**Vitis vinifera VIT_05s0051g00870 (Glutathione reductase) [D7TS92]**

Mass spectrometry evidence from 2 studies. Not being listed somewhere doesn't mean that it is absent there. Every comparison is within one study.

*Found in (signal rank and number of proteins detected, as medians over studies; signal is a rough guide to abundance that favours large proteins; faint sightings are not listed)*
  berry skin (Vitis vinifera with Vitis berlandieri with Vitis riparia)	#410 of 1000 (1 study)
  berry skin	#410 of 1000 (1 study)
  berry skin (Vitis vinifera with Vitis labrusca)	#380 of 820 (1 study)
  berry mesocarp	#720 of 1400 (1 study)

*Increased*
  veraison vs pre-veraison — berry mesocarp of Niagara Rosada grapevine — 2.3-fold (n=3)
  post-veraison vs pre-veraison — berry mesocarp of Niagara Rosada grapevine — 1.8-fold (n=3)